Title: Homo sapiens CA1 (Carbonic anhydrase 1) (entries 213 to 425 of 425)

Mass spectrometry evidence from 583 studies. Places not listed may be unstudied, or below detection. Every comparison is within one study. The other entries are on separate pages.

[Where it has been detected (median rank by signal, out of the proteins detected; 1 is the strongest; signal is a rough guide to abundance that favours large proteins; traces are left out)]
  vitreous humor [rank 290 of 590 (2 studies, 240 to 340)]
  intracranial artery [rank 250 of 420 (1 study)]
  upper respiratory tract swabs (Homo sapiens with Severe acute respiratory syndrome coronavirus 2) [rank 430 of 1200 (1 study)]
  urine [rank 490 of 1500 (9 studies, middle half 320 to 600)]
  CD34+ bone marrow cells [rank 830 of 4100 (1 study)]
  motor cortex [rank 720 of 3000 (1 study)]
  chronic lymphocytic leukemia cells [rank 760 of 3400 (2 studies, 320 to 1200)]
  bile duct [rank 710 of 2800 (2 studies, 160 to 1300)]
  heart left ventricle [rank 870 of 4000 (4 studies, 630 to 1100)]
  pancreatic tumor epithelium [rank 790 of 3200 (1 study)]
  parietal cortex [rank 850 of 3700 (1 study)]
  inner annulus fibrosus [rank 450 of 970 (1 study)]
  endometrium [rank 910 of 4000 (1 study)]
  kidney tubules [rank 1000 of 5000 (1 study)]
  aqueous humor [rank 410 of 780 (5 studies, 91 to 490)]
  entorhinal cortex [rank 1000 of 4800 (1 study)]
  duodenum [rank 550 of 1300 (2 studies, 510 to 590)]
  mature scar [rank 560 of 1400 (1 study)]
  breast tumor [rank 940 of 3700 (6 studies, 340 to 2200)]
  sputum [rank 560 of 1200 (2 studies, 9 to 1100)]
  interventricular septum [rank 1200 of 5400 (1 study)]
  terminal ileum [rank 640 of 1500 (1 study)]
  decidua [rank 730 of 1900 (1 study)]
  chorionic villi [rank 570 of 1100 (2 studies, 200 to 950)]
  exocrine pancreas parenchyma [rank 850 of 2500 (1 study)]
  chorionic villus [rank 450 of 680 (1 study)]
  perirhinal cortex [rank 1300 of 4900 (1 study)]
  platelets [rank 1000 of 3300 (6 studies, 100 to 1800)]
  testis [rank 1400 of 5700 (1 study)]
  amnion [rank 840 of 2100 (1 study)]
  leukemic stem/progenitor cells [rank 1600 of 7800 (1 study)]
  NP/inner annulus fibrosus [rank 590 of 990 (1 study)]
  tubulointerstitium [rank 720 of 1300 (1 study)]
  granulosa cells [rank 1400 of 4000 (4 studies, 230 to 2300)]
  blood platelets [rank 1300 of 3000 (2 studies, 1200 to 1300)]
  esophageal epithelium [rank 1200 of 2500 (1 study)]
  feces (microbial community with Homo sapiens) [rank 950 of 1600 (1 study)]
  kidney cortex [rank 1700 of 4600 (2 studies, 1600 to 1700)]
  occipital cortex [rank 1600 of 3800 (1 study)]
  bone marrow leukemic blasts [rank 1200 of 2200 (1 study)]
  acute myeloid leukemia cells [rank 1800 of 4300 (1 study)]
  peripheral blood mononuclear cells [rank 2200 of 6100 (4 studies, 200 to 3800)]
  hepatocytes [rank 2100 of 5200 (1 study)]
  cardiac microtissues [rank 1600 of 2800 (1 study)]
  AML cells [rank 2500 of 6000 (1 study)]
  tumor [rank 2800 of 6200 (1 study)]
  jejunal enteroids [rank 3000 of 6700 (1 study)]
  intermediate monocytes [rank 2400 of 4100 (1 study)]
  sensorimotor cortex [rank 2200 of 3200 (1 study)]
  middle temporal gyrus [rank 2200 of 3200 (1 study)]
  Purkinje cells [rank 2300 of 3400 (1 study)]
  temporal cortex [rank 2800 of 4800 (2 studies, 2600 to 3000)]
  K562 cells [rank 3300 of 6900 (11 studies, middle half 2300 to 4200)]
  stratum corneum [rank 2400 of 3500 (1 study)]
  transplanted colon organoids [rank 3600 of 6700 (1 study)]
  cultured cancer cells [rank 4100 of 8300 (1 study)]
  pancreatic islets [rank 3600 of 5800 (2 studies, 2500 to 4700)]
  CD34+ hematopoietic stem/progenitor cells [rank 4000 of 7000 (1 study)]
  cerebral organoids [rank 4000 of 6100 (1 study)]
  patient-derived tumoroids [rank 4600 of 6600 (1 study)]

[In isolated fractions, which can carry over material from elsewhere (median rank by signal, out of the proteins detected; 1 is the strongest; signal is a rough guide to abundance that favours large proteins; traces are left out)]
  blood, depleted of abundant proteins [rank 4 of 710 (1 study)]
  lung, soluble fraction [rank 10 of 2300 (1 study)]
  hemodialysis filter membrane eluate, eluate [rank 21 of 1000 (1 study)]
  MEG-01 cells, secretome [rank 40 of 2300 (1 study)]
  red blood cells, membrane vesicles [rank 24 of 410 (1 study)]
  aorta, anion exchange late peak [rank 41 of 1200 (1 study)]
  aorta, whole extract [rank 54 of 1200 (1 study)]
  wound fluid, peptides below 30 kDa [rank 17 of 110 (1 study)]
  wastewater, soluble fraction (Homo sapiens with Sus scrofa with Gallus gallus with Bos taurus with Rattus norvegicus with Mus musculus) [rank 43 of 620 (1 study)]
  skin, cellular extract [rank 74 of 1500 (1 study)]
  aorta, anion exchange early peak [rank 68 of 1200 (1 study)]
  aorta, heparin cation exchange peak [rank 100 of 1900 (1 study)]
  liver, S9 fraction [rank 77 of 850 (1 study)]
  frontal cortex, aggregate-depleted supernatant [rank 110 of 1500 (1 study)]
  gastric mucus, mucus [rank 90 of 970 (1 study)]
  angular gyrus, Sarkosyl-soluble fraction [rank 190 of 4000 (1 study)]
  leukocyte- and platelet-rich fibrin, culture medium [rank 93 of 900 (1 study)]
  lung, insoluble fraction [rank 120 of 1400 (1 study)]
  retina, lysis buffer extract [rank 220 of 4400 (1 study)]
  urine, light chain extract [rank 49 of 160 (1 study)]
  blood serum, depleted of abundant proteins [rank 110 of 870 (7 studies, 70 to 150)]
  metastatic melanoma tissue, extracellular vesicles [rank 310 of 6000 (1 study)]
  breast adipose tissue, extracellular vesicles [rank 190 of 2300 (1 study)]
  ascites, extracellular vesicles [rank 220 of 2900 (1 study)]
  frontal cortex, high-speed pellet [rank 140 of 1100 (1 study)]
  red blood cells, membranes [rank 120 of 770 (2 studies, 25 to 210)]
  bone marrow, extracellular vesicles [rank 130 of 950 (1 study)]
  circulating angiogenic cells, culture medium [rank 150 of 1100 (1 study)]
  U2OS cells, mitochondria [rank 210 of 2100 (1 study)]
  urine, extracellular vesicles [rank 210 of 2200 (4 studies, 66 to 450)]
  blood plasma, depleted of abundant proteins (Homo sapiens with Salmonella enterica) [rank 86 of 350 (1 study)]
  spinal cord, synaptoneurosomes [rank 360 of 5500 (1 study)]
  cerebrospinal fluid, depleted of abundant proteins [rank 190 of 1500 (2 studies, 130 to 240)]
  stomach, ultrafiltrate below 10 kDa [rank 210 of 1700 (1 study)]
  Brodmann area 39 cortex, sarkosyl-insoluble fraction [rank 180 of 1200 (1 study)]
  blood plasma, extracellular vesicles [rank 140 of 740 (7 studies, 85 to 190)]
  liver, RIPA-soluble fraction [rank 250 of 2200 (1 study)]
  bronchoalveolar lavage fluid, depleted of abundant proteins [rank 190 of 1200 (2 studies, 160 to 220)]
  blood plasma, depleted of abundant proteins [rank 160 of 800 (18 studies, middle half 120 to 180)]
  angular gyrus, sarkosyl-insoluble fraction [rank 490 of 7500 (1 study)]
  carotid atherosclerotic plaque, extracellular vesicles [rank 180 of 980 (2 studies, 160 to 210)]
  SH-SY5Y cells, mitochondria [rank 330 of 3000 (1 study)]
  amniotic fluid, depleted of abundant proteins (Homo sapiens with Human cytomegalovirus) [rank 200 of 960 (1 study)]
  white matter, extracellular vesicles [rank 380 of 3500 (1 study)]
  kidney tubulointerstitium, extracellular matrix-enriched fraction [rank 260 of 1500 (1 study)]
  adipocytes, extracellular vesicles [rank 210 of 920 (1 study)]
  wound fluid, peptide fraction (<30 kDa filtrate) [rank 200 of 840 (1 study)]
  prefrontal cortex, large extracellular vesicles [rank 170 of 620 (1 study)]
  primary NK cells, extracellular vesicles [rank 330 of 1700 (1 study)]
  liver, microsomes [rank 510 of 3800 (1 study)]
  brain, sarkosyl-insoluble fraction [rank 440 of 2500 (1 study)]
  cingulate gyrus, sarkosyl-insoluble fraction [rank 290 of 1100 (1 study)]
  retina, RIPA buffer extract [rank 600 of 4600 (1 study)]
  hippocampus, lysis buffer extract [rank 590 of 4300 (1 study)]
  platelets, secretome [rank 420 of 1900 (1 study)]
  appendix, lysosome-enriched fraction [rank 500 of 2100 (1 study)]
  hippocampus, RIPA buffer extract [rank 740 of 4200 (1 study)]
  liver, low-speed pellet [rank 700 of 3600 (1 study)]
  HEK293 cells, Sarkosyl-soluble fraction [rank 800 of 3300 (1 study)]
  cerebral cortex, synaptoneurosomes [rank 1300 of 5400 (1 study)]
  A549 cells, late endosomes (Homo sapiens with Influenza A virus) [rank 1800 of 7200 (1 study)]

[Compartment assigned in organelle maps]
  nucleus (UniProt gives cytoplasm) [NCI-H2009 cells]

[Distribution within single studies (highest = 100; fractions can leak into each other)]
  HEL92.1.7 cells 100, SET-2 cells 84, UT-7 cells 30, ME-1 cells 1, down to EOL-1 cells 1
  white adipose tissue 100, stromal vascular fraction 34, adipocytes 1
  K562 cells 100
  fractions of blood plasma: extracellular vesicles 100, depleted of abundant proteins 33, whole 31
  red blood cells 100, reticulocytes 45, bone marrow reticulocytes 28
  red blood cells 100, blood plasma 2, dermal interstitial fluid 1
  MOLM-16 cells 100, K562 cells 2, NOMO-1 cells 1

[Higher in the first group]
  7 days storage vs immediate processing, citrate tube [large extracellular vesicles isolated from blood plasma of healthy adults]: 33-fold (n=3)
  end of surgery vs before surgery [serum of patients undergoing elective major surgery]: 4.6-fold (n=20)
  complicated lesion vs atheromatous plaque [human carotid artery tissue]: 5.6-fold (n=5)
  0.001% blood spike-in vs no blood [cerebrospinal fluid from human donors]: 1.6-fold (n=4)
  0.01% blood spike-in vs no blood [cerebrospinal fluid from human donors]: 7.2-fold (n=4)
  0.1% blood spike-in vs no blood [cerebrospinal fluid from human donors]: 57-fold (n=4)
  1% blood spike-in vs no blood [cerebrospinal fluid from human donors]: 360-fold (n=4)
  subarachnoid hemorrhage vs control [cerebrospinal fluid from human patients]: 2.5-fold (n=4)
  orthochromatic stage vs polychromatophilic stage [FACS-sorted erythroid cells from in vitro differentiation of human CD34+ hematopoietic stem and progenitor cells]: 3.2-fold (n=4)
  ATTR amyloidosis vs AL amyloidosis [formalin-fixed paraffin-embedded endomyocardial biopsies from human heart]: 1.6-fold (n=28)
  14 days on 2D polystyrene vs day 0 [CD34-positive hematopoietic stem cells from mobilized peripheral blood of healthy donors, expanded in vitro]: 3.2-fold (n=4)
  14 days on 3D PDMS scaffolds vs day 0 [CD34-positive hematopoietic stem cells from mobilized peripheral blood of healthy donors, expanded in vitro]: 4.2-fold (n=4)
  day 11 vs day 7 of culture [human hematopoietic stem cells cultured ex vivo]: 2.4-fold (n=4)
  day 7 vs day 0 of differentiation [human imBMEP-A immortalized bone marrow erythroid progenitor cells]: 240-fold (n=8)
  aneurysm tissue without thrombus vs control aorta [infrarenal abdominal aorta tissue from human adults]: 18-fold (n=5)
  apical-out suspension culture vs Matrigel culture, both in differentiation medium for 6 days [human jejunal enteroids derived from adult stem cells]: 37-fold (n=4)
  CDS2 knockout vs control sgRNA [human K562 leukemia cells]: 2.2-fold (n=4)
  imatinib-resistant ImR vs parental K562, both drug-free [human K562 chronic myeloid leukemia cells and their imatinib-resistant derivative ImR]: 5-fold (n=4)
  imatinib vs untreated in K562 [human K562 chronic myeloid leukemia cells and their imatinib-resistant derivative ImR]: 1.4-fold (n=4)
  HFrEF with right ventricular dysfunction vs non-failing donor hearts [left ventricular myocardium of human hearts]: 1.7-fold (n=10)
  erythrocytes vs circulating reticulocytes [human erythrocytes isolated from peripheral blood vs human circulating reticulocytes isolated from peripheral blood]: 2.2-fold (n=4)
  HFrEF with right ventricular dysfunction vs non-failing donor hearts [right ventricular myocardium of human hearts]: 1.8-fold (n=10)
  2 days after wounding vs 1 day after wounding [full-thickness skin biopsies from leg wounds of healthy older adults]: 4.3-fold (n=14)
  7 days after wounding vs 1 day after wounding [full-thickness skin biopsies from leg wounds of healthy older adults]: 3.3-fold (n=14)
  postoperative leakage vs no leakage, day 1 after surgery [postoperative abdominal drain fluid from patients after pancreatic surgery]: 2.1-fold (n=14)
  semantic dementia vs non-demented controls [laser-microdissected grey matter of temporal cortex from human post-mortem brain]: 2.4-fold (n=22)
  early-onset Alzheimer's disease vs age-matched cognitively unimpaired younger controls [post-mortem middle temporal lobe grey matter from human donors]: 2.3-fold (n=11)
  late-onset Alzheimer's disease vs age-matched cognitively unimpaired older controls [post-mortem middle temporal lobe grey matter from human donors]: 1.7-fold (n=31)
  CKD stage 3 vs healthy controls [urine of adult people]: 17-fold (n=6)
  CKD stage 5 vs healthy controls [urine of adult people]: 32-fold (n=6)
  CKD stage 5 vs CKD stage 1 [urine of adult people]: 5.3-fold (n=9)
  recipients 4 weeks after transplantation vs donors before transplantation [urine of people in living kidney transplantation]: 18-fold (n=23)
  reconditioning with whole blood vs decellularized [tissue-engineered human veins]: 4.8-fold (n=15)

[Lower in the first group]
  adrenocortical tumour vs normal adrenal tissue [adrenal gland tissue from children]: 3.6-fold (n=32)
  term vs second trimester gestation [extracellular vesicles isolated from human amniotic fluid]: 5.5-fold (n=6)
  Crohn's disease affected area vs control [ascending colon biopsies from pediatric patients]: 2.1-fold (n=32)
  ulcerative colitis affected area vs control [ascending colon biopsies from pediatric patients]: 2.3-fold (n=30)
  Crohn's disease affected area vs non-affected area [ascending colon biopsies from pediatric patients]: 3.2-fold (n=32)
  gastric carcinoma after surgery vs healthy controls [low molecular weight protein fraction of human serum]: 2.3-fold (n=13)
  bone marrow (immature) reticulocytes vs circulating reticulocytes [human bone marrow reticulocytes vs human circulating reticulocytes isolated from peripheral blood]: 1.6-fold (n=4)
  triple-negative breast tumor vs matched adjacent non-tumor tissue [surgically resected breast tissue from patients with triple-negative breast cancer]: 8.8-fold (n=9)
  48 h after BCR stimulation vs before stimulation [primary chronic lymphocytic leukemia B cells from peripheral blood of patients, cultured ex vivo]: 2.2-fold (n=6)
  colon tumour vs non-tumour mucosa [extracellular vesicles isolated from the interstitium of human colon tissue]: 11-fold (n=10)
  primary colorectal cancer tumour vs normal colon tissue [formalin-fixed paraffin-embedded tissue from colorectal cancer patients]: 5-fold (n=16)
  primary colorectal carcinoma vs normal adjacent mucosa [colon tissue of patients with metastatic colorectal cancer]: 16-fold (n=4)
  colorectal cancer tumor vs adjacent normal tissue [colon tissue from colorectal cancer patients]: 3.3-fold (n=45)
  differentiated cells vs stem cells [differentiated epithelial cells of human colon organoids grown in vitro vs stem cells of human colon organoids grown in vitro]: 9-fold (n=3)
  colorectal adenocarcinoma vs matched benign colonic mucosa [colorectal adenocarcinoma tissue of colorectal cancer patients vs colonic mucosa of colorectal cancer patients]: 4.5-fold (n=15)
  TM9SF2 knockdown vs non-targeting shRNA control [human H460 lung cancer cells]: 4.3-fold (n=3)
  PMA vs untreated, in SNORD127-inactivated cells [human K562 cells with SNORD127 gene inactivated]: 3.1-fold (n=3)
  PMA vs untreated, in SNORD98-inactivated cells [human K562 cells with SNORD98 gene inactivated]: 2.6-fold (n=4)
  PMA vs untreated, in SNORD91A-inactivated cells [human K562 cells with SNORD91A gene inactivated]: 2.1-fold (n=4)
  LIN28A overexpression vs empty vector [human K562 cells stably transduced with a lentiviral vector]: 1.4-fold (n=3)
  polyomavirus BK nephropathy vs stable graft function control [formalin-fixed paraffin-embedded kidney transplant biopsies from patients]: 4.2-fold (n=5, technical repeats)
  RUNX1 depletion vs control [RNA-crosslinked protein interphase (OOPS) from human KU812 cells]: 2.4-fold (n=3)
  hepatocellular carcinoma tumor vs adjacent non-tumor tissue [liver tissue from patients with hepatocellular carcinoma]: 2.9-fold (n=124)
  hepatocellular carcinoma tumor vs matched adjacent non-tumor tissue [liver tissue of hepatocellular carcinoma patients]: 2.5-fold (n=8)
  liver metastasis vs normal adjacent colon mucosa [liver tissue of patients with metastatic colorectal cancer vs colon tissue of patients with metastatic colorectal cancer]: 18-fold (n=4)
  severe alcohol-related hepatitis vs healthy liver [RIPA-soluble protein fraction of human liver tissue]: 2.7-fold (n=11)
  alcohol-related cirrhosis vs healthy liver [RIPA-soluble protein fraction of human liver tissue]: 2-fold (n=11)
  lung adenocarcinoma vs matched adjacent normal lung [surgically resected lung tissue from lung adenocarcinoma patients]: 6.9-fold (n=22)
  lung tumor vs normal tumor-adjacent tissue [lung tissue of non-small cell lung cancer patients]: 4.5-fold (n=25)
  PAR2 agonist AC 264613 (100 µM, 3 h) vs untreated [neutrophil extracellular traps released by human blood neutrophils]: 2.6-fold (n=3)
  blood frozen at -80 °C for 21 days vs fresh, ghosts [hemoglobin-depleted erythrocyte ghosts from human donor blood]: 3.4-fold (n=3)
  blood frozen at -80 °C for 21 days vs fresh, extruded vesicles [erythrocyte membrane vesicles extruded from ghosts of human donor erythrocytes]: 5-fold (n=3)
  blood frozen at -80 °C for 21 days vs fresh, ultracentrifuged vesicles [erythrocyte membrane vesicles from human donor erythrocytes, purified by ultracentrifugation on a citrate cushion]: 3.7-fold (n=3)
  1 month after non-surgical periodontal treatment vs before treatment [saliva of adults with stage III grade C periodontitis]: 10-fold (n=10)
  6 months after non-surgical periodontal treatment vs before treatment [saliva of adults with stage III grade C periodontitis]: 8.3-fold (n=10)
  lesional vs normally looking skin of psoriasis patients [skin biopsies of human volunteers and psoriasis patients]: 1.8-fold (n=5)
  osteoblastic vs osteolytic prostate cancer bone metastasis [decalcified lumbar vertebral cancellous bone from human cadavers]: 2-fold (n=14)

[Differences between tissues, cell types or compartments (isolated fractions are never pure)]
  late vs early endosomes, infected without amphotericin B [Homo sapiens A549 cells]: 2.6-fold higher (n=3)
  primary adipocytes vs stromal vascular fraction [Homo sapiens]: 24-fold lower (n=7)
  anion exchange late peak vs early peak [guanidine-HCl extracts of thoracic aortic aneurysm tissue from patients]: 1.5-fold higher (n=3)
  extracellular vesicles vs neat plasma [Homo sapiens blood plasma]: 5-fold higher (n=2, technical repeats)
  density fraction 4 (endo-lysosomal-enriched EVs) vs fraction 1 (plasma membrane-enriched EVs) [extracellular vesicles isolated by density gradient from postmortem brain tissue of individuals with Alzheimer's disease]: 3-fold lower (n=8)
  density fraction 7 (mitochondria-enriched EVs) vs fraction 4 (endo-lysosomal-enriched EVs) [extracellular vesicles isolated by density gradient from postmortem brain tissue of individuals with Alzheimer's disease]: 1.5-fold lower (n=8)
  density fraction 8 vs fraction 1 [extracellular vesicles isolated by density gradient from postmortem brain tissue of individuals with Alzheimer's disease]: 4.3-fold lower (n=5)
  membrane/organelle fraction vs cytosol, resting cells [Homo sapiens CD4+ T cells]: 1.6-fold lower (n=3)
  artery vs adjacent parenchyma, non-demented control [Homo sapiens]: quantified only in Control artery (n=4)
  isolated cerebral vessels vs bulk cortical tissue [cortical brain tissue of healthy adult humans]: 11-fold lower (n=4)
  extracellular vesicles vs input CSF [Homo sapiens cerebrospinal fluid]: 10-fold lower (n=2, technical repeats)
  fibroblastic foci vs IPF alveoli [laser-capture microdissected formalin-fixed lung tissue from humans]: 1.7-fold lower (n=12)
  red blood cells vs dermal interstitial fluid [Homo sapiens]: 29-fold higher (n=5)
  visceral vs subcutaneous adipose tissue [Homo sapiens]: 3.4-fold lower (n=32)